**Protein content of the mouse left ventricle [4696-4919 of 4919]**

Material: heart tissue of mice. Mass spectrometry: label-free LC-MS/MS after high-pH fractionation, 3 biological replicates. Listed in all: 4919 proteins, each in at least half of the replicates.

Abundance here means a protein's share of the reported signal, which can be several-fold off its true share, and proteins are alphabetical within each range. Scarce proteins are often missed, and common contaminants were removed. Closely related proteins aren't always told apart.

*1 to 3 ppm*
• Dach1/Dach2 Dachshund homolog 1
• Llgl1 lethal giant larvae homolog 1 (Drosophila)
• Paf1 RNA polymerase II-associated factor 1 homolog

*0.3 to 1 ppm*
• Aaas Aladin
• Abi2 Abl interactor 2
• Abi3bp ABI gene family, member 3 (NESH) binding protein
• Ablim2 actin-binding LIM protein 2
• Adam15 Disintegrin and metalloproteinase domain-containing protein 15
• Akr1c13 Aldo-keto reductase family 1 member C13
• Apaf1 Apoptotic protease-activating factor 1
• Arfrp1 ADP-ribosylation factor-related protein 1
• Arhgef15 Rho guanine nucleotide exchange factor 15
• Arl6 ADP-ribosylation factor-like protein 6
• Armcx3 Armadillo repeat-containing X-linked protein 3
• Arnt Aryl hydrocarbon receptor nuclear translocator
• Asb13 Ankyrin repeat and SOCS box protein 13
• Ascc1 Activating signal cointegrator 1 complex subunit 1
• Aspa Aspartoacylase
• Aspn Asporin
• Atf7ip Activating transcription factor 7-interacting protein 1
• Baiap2l1 BAR/IMD domain-containing adapter protein 2-like 1
• Bap18 RIKEN cDNA 0610010K14 gene
• Bbip1 BBSome interacting protein 1
• Bbln Bublin coiled-coil protein
• Btd biotinidase
• Cab39l Calcium-binding protein 39-like
• Camk2b Calcium/calmodulin-dependent protein kinase type II subunit beta
• Ccser2 Serine-rich coiled-coil domain-containing protein 2
• Cdkn1c Cyclin-dependent kinase inhibitor 1C
• Cela1 Chymotrypsin-like elastase family member 1
• Cep68 Centrosomal protein of 68 kDa
• Cept1 Choline/ethanolaminephosphotransferase 1
• Clcn3 H(+)/Cl(-) exchange transporter 3
• Clec1b C-type lectin domain family 1 member B
• Copz2 Coatomer subunit zeta-2
• Cpd Carboxypeptidase D
• Cpsf2 Cleavage and polyadenylation specificity factor subunit 2
• Cradd Death domain-containing protein CRADD
• Crebbp CREB binding protein
• Crtc3 CREB-regulated transcription coactivator 3
• Ctdp1 RNA polymerase II subunit A C-terminal domain phosphatase
• Ctu2 Cytoplasmic tRNA 2-thiolation protein 2
• Cwf19l1 CWF19-like protein 1
• Cyp27a1 Sterol 26-hydroxylase, mitochondrial
• Ddc Aromatic-L-amino-acid decarboxylase
• Ddx18 ATP-dependent RNA helicase DDX18
• Ddx20 Probable ATP-dependent RNA helicase DDX20
• Dennd10 DENN domain-containing protein 10
• Derpc Decreased expression in renal and prostate cancer protein
• Dhfr Dihydrofolate reductase
• Dido1 Death-inducer obliterator 1
• Dlc1 deleted in liver cancer 1
• Dock4 Dedicator of cytokinesis protein 4
• Dpf3 Zinc finger protein DPF3
• Dpyd Dihydropyrimidine dehydrogenase [NADP(+)]
• Ebag9 Receptor-binding cancer antigen expressed on SiSo cells
• Ebf1 Transcription factor COE1
• Ebna1bp2 Probable rRNA-processing protein EBP2
• Edc3 Enhancer of mRNA-decapping protein 3
• Efnb3 Ephrin-B3
• Etfbkmt Electron transfer flavoprotein beta subunit lysine methyltransferase
• Evl Ena/VASP-like protein
• Evpl Envoplakin
• Exosc5 Exosome complex component RRP46
• Exosc7 Exosome complex exonuclease RRP42
• Exosc8 Exosome complex component RRP43
• Extl3 exostoses (multiple)-like 3
• Fbxl22 F-box and leucine-rich protein 22
• Fcn1 Ficolin-1
• G6b immunoreceptor tyrosine-based inhibitory motif (ITIM) containing platelet receptor
• Gabpb1 GA-binding protein subunit beta-1
• Gatad2a GATA zinc finger domain containing 2A
• Gemin5 Gem-associated protein 5
• Ggh Gamma-glutamyl hydrolase
• Gimap9 GTPase IMAP family member 9
• Gipc3 PDZ domain-containing protein GIPC3
• Gpat4 Glycerol-3-phosphate acyltransferase 4
• Gtf3c4 General transcription factor 3C polypeptide 4
• Hmgn1 Non-histone chromosomal protein HMG-14
• Igfbp2 Insulin-like growth factor-binding protein 2
• Igfbp3 Insulin-like growth factor-binding protein 3
• Igfbp5 Insulin-like growth factor-binding protein 5
• Impdh1 Inosine-5'-monophosphate dehydrogenase 1
• Inf2 inverted formin, FH2 and WH2 domain containing
• Inpp5j Phosphatidylinositol 4,5-bisphosphate 5-phosphatase A
• Isg20l2 interferon stimulated exonuclease gene 20-like 2
• Islr Immunoglobulin superfamily containing leucine-rich repeat protein
• Itfg1 T-cell immunomodulatory protein
• Itga2 Integrin alpha-2
• Kctd10 potassium channel tetramerisation domain containing 10
• Kdr Vascular endothelial growth factor receptor 2
• Lcat Phosphatidylcholine-sterol acyltransferase
• Leng1 Leukocyte receptor cluster member 1 homolog
• Leo1 RNA polymerase-associated protein LEO1
• Lgals8 Galectin-8
• Lrch3 DISP complex protein LRCH3
• Ly6g6f lymphocyte antigen 6 complex, locus G6F
• Macroh2a1 Core histone macro-H2A.1
• Malsu1 Mitochondrial assembly of ribosomal large subunit protein 1
• Mb21d2 Mab-21 domain containing 2
• Mbd3 Methyl-CpG-binding domain protein 3
• Mid1ip1 Mid1-interacting protein 1
• Mrto4 mRNA turnover protein 4 homolog
• Mt3 Metallothionein-3
• Mterf3 Transcription termination factor 3, mitochondrial
• Mtg2 mitochondrial ribosome associated GTPase 2
• Mtmr6 Phosphatidylinositol-3,5-bisphosphate 3-phosphatase MTMR6
• Mxra8 Matrix remodeling-associated protein 8
• Myh10 Myosin-10
• Naaa N-acylethanolamine-hydrolyzing acid amidase
• Nav1 Neuron navigator 1
• Ncbp3 Nuclear cap-binding protein subunit 3
• Ndnf Protein NDNF
• Nmnat1 Nicotinamide/nicotinic acid mononucleotide adenylyltransferase 1
• Noct Nocturnin
• Nop16 Nucleolar protein 16
• Nr2c2 Nuclear receptor subfamily 2 group C member 2
• Nrgn Neurogranin
• Nsun6 tRNA (cytosine(72)-C(5))-methyltransferase NSUN6
• Ntpcr Cancer-related nucleoside-triphosphatase homolog
• Nup107 Nuclear pore complex protein Nup107
• Nup210 Nuclear pore membrane glycoprotein 210
• Parg poly (ADP-ribose) glycohydrolase
• Parp10 Protein mono-ADP-ribosyltransferase PARP10
• Pawr PRKC apoptosis WT1 regulator protein
• Pbld2 Phenazine biosynthesis-like domain-containing protein 2
• Pdcd4 Programmed cell death protein 4
• Pdk3 [Pyruvate dehydrogenase (acetyl-transferring)] kinase isozyme 3, mitochondrial
• Pelp1 Proline-, glutamic acid- and leucine-rich protein 1
• Pex10 Peroxisome biogenesis factor 10
• Pex26 Peroxisome assembly protein 26
• Pick1 protein interacting with C kinase 1
• Pip5k1a Phosphatidylinositol 4-phosphate 5-kinase type-1 alpha
• Pitpnc1 Cytoplasmic phosphatidylinositol transfer protein 1
• Plpp7 Inactive phospholipid phosphatase 7
• Pole3 polymerase (DNA directed), epsilon 3 (p17 subunit)
• Polr2l DNA-directed RNA polymerases I, II, and III subunit RPABC5
• Pom121 Nuclear envelope pore membrane protein POM 121
• Popdc2 popeye domain containing 2
• Prelid3b PRELI domain containing protein 3B
• Prrc2b Protein PRRC2B
• Ptar1 protein prenyltransferase alpha subunit repeat containing 1
• Ptdss2 Phosphatidylserine synthase 2
• Pten Phosphatidylinositol 3,4,5-trisphosphate 3-phosphatase and dual-specificity protein phosphatase PTEN
• Ptp4a1 Protein tyrosine phosphatase type IVA 1
• Pxmp2 peroxisomal membrane protein 2
• Qtrt2 Queuine tRNA-ribosyltransferase accessory subunit 2
• R3hdm2 R3H domain containing 2
• Rab33b/Rab33a Ras-related protein Rab-33B
• Rcan1 Calcipressin-1
• Reck Reversion-inducing cysteine-rich protein with Kazal motifs
• Retnlg Resistin-like gamma
• Rfesd Rieske domain-containing protein
• Rgl3 Ral guanine nucleotide dissociation stimulator-like 3
• Rhbdf2 Inactive rhomboid protein 2
• Riok3 Serine/threonine-protein kinase RIO3
• Rit1 GTP-binding protein Rit1
• Rmnd5a E3 ubiquitin-protein ligase RMND5A
• Rnf113a2 ring finger protein 113A2
• Rnf13 E3 ubiquitin-protein ligase RNF13
• Rnf31 E3 ubiquitin-protein ligase RNF31
• Rpp30 Ribonuclease P protein subunit p30
• Rsc1a1 regulatory solute carrier protein, family 1, member 1
• Sap130 Sin3A associated protein
• Sbf2 Myotubularin-related protein 13
• Selenos Selenoprotein S
• Slc25a15 Mitochondrial ornithine transporter 1
• Slc25a19 Mitochondrial thiamine pyrophosphate carrier
• Slc25a35 Solute carrier family 25 member 35
• Slc4a1ap solute carrier family 4 (anion exchanger), member 1, adaptor protein
• Slc6a2 Sodium-dependent noradrenaline transporter
• Slc7a6os Probable RNA polymerase II nuclear localization protein SLC7A6OS
• Smg8 Nonsense-mediated mRNA decay factor SMG8
• Smndc1 Survival of motor neuron-related-splicing factor 30
• Smoc2 SPARC-related modular calcium-binding protein 2
• Snap91 synaptosomal-associated protein 91
• Sp1 trans-acting transcription factor 1
• Spats2l spermatogenesis associated, serine-rich 2-like
• Specc1l sperm antigen with calponin homology and coiled-coil domains 1-like
• Sptlc2 Serine palmitoyltransferase 2
• Stard13 StAR-related lipid transfer (START) domain containing 13
• Stim2 Stromal interaction molecule 2
• Stk25 Serine/threonine-protein kinase 25
• Sult1a1 sulfotransferase family 1A, phenol-preferring, member 1
• Sytl4 Synaptotagmin-like protein 4
• Tbc1d1 TBC1 domain family member 1
• Tbc1d8b TBC1 domain family member 8B
• Thg1l Probable tRNA(His) guanylyltransferase
• Tm9sf4 Transmembrane 9 superfamily member 4
• Tmed8 Protein TMED8
• Tmem106b Transmembrane protein 106B
• Tmem186 Transmembrane protein 186
• Tnip1 TNFAIP3 interacting protein 1
• Tox4 TOX high mobility group box family member 4
• Traf2 TNF receptor-associated factor 2
• Trim65 E3 ubiquitin-protein ligase TRIM65
• Trim7 E3 ubiquitin-protein ligase TRIM7
• Trmt11 tRNA methyltransferase 11
• Tssc4 U5 small nuclear ribonucleoprotein TSSC4
• Ttc33 Tetratricopeptide repeat protein 33
• Tubgcp2 Gamma-tubulin complex component 2
• Ubxn2b UBX domain-containing protein 2B
• Ubxn8 UBX domain protein 8
• Uevld Ubiquitin-conjugating enzyme E2 variant 3
• Ulk1 unc-51 like kinase 1
• Usp16 Ubiquitin carboxyl-terminal hydrolase 16
• Vps39 Vam6/Vps39-like protein
• Vps9d1 VPS9 domain-containing protein 1
• Washc3 WASH complex subunit 3
• Wdr20 WD repeat-containing protein 20
• Wdr6 tRNA (34-2'-O)-methyltransferase regulator WDR6
• Yod1 Ubiquitin thioesterase OTU1
• Ypel5 Protein yippee-like 5
• Ythdc2 3'-5' RNA helicase YTHDC2
• Zc3h18 zinc finger CCCH-type containing 18
• Zfp362 zinc finger protein 362
• Zgpat Zinc finger CCCH-type with G patch domain-containing protein
• Znf622 Cytoplasmic 60S subunit biogenesis factor ZNF622
• Znrf2 E3 ubiquitin-protein ligase ZNRF2
• Zswim8 Zinc finger SWIM domain-containing protein 8

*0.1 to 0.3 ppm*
• Cenpv
• Mgmt
• Siah1a
• Tysnd1